**ZMO1875 – Aldolase in Zymomonas mobilis**

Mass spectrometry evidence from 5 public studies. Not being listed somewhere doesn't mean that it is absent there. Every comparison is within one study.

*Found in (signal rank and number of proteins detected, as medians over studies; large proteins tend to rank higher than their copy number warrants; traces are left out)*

  cultured cells [#910 of 1600 (3 studies, 910 to 1100)]

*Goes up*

  Zymomonas mobilis ZM4 cultures in minimal glucose medium; oxygen exposure for 30 min vs anaerobic time zero: 1.5-fold (n=3)
  Zymomonas mobilis ZM4 cultures in minimal glucose medium; oxygen exposure for 60 min vs anaerobic time zero: 1.7-fold (n=3)
  Zymomonas mobilis ZM4 cultures in minimal glucose medium; oxygen exposure for 120 min vs anaerobic time zero: 1.6-fold (n=3)
  extracellular fraction (culture supernatant) of Zymomonas mobilis ZM4 expressing Caulobacter crescentus glycosyl hydrolase GH3; cellobiose-adapted growth vs glucose growth: 2-fold (n=3)
  Zymomonas mobilis ZM4 cells grown in rich medium with glucose; aerobic vs anaerobic growth, rich medium, stationary phase: 1.8-fold (n=3)
  Zymomonas mobilis ZM4 cultures grown anaerobically; 0.15 M isobutanol vs untreated minimal medium: 1.7-fold (n=4)

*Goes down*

  cell pellets of Zymomonas mobilis ZM4 expressing Caulobacter crescentus glycosyl hydrolase GH3; cellobiose-adapted growth vs glucose growth: 1.5-fold (n=3)
  Zymomonas mobilis ZM4 cultures grown anaerobically; 0.3 M ethanol vs untreated minimal medium: 1.6-fold (n=3)